Title: Gap43 (Uncharacterized protein), Cavia porcellus

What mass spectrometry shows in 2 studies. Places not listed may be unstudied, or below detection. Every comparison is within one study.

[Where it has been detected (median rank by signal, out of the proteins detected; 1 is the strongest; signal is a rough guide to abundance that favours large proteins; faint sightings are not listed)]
- retina [#2200 of 6600 (1 study)]
- sclera [#3100 of 6100 (1 study)]
- choroid [#4400 of 6700 (1 study)]

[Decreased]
- aortic constriction plus isoproterenol heart failure vs sham control [left ventricle free wall of guinea pig hearts]: 1.6× (n=4)